## clic1 Chloride intracellular channel protein in Danio rerio [A0A0R4IRJ8]

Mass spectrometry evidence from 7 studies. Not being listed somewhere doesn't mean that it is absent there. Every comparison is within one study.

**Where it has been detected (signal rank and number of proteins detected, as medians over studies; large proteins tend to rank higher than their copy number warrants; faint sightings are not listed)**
PAC2 cells — #980 of 6400 (1 study)
atrium — #1200 of 5300 (1 study)
ventricle — #1300 of 5000 (1 study)
eye — #1100 of 2700 (1 study)
larval trunk — #2000 of 5700 (1 study)
sperm — #1900 of 4700 (1 study)
larva — #2600 of 6000 (1 study)
liver — #3200 of 5200 (1 study)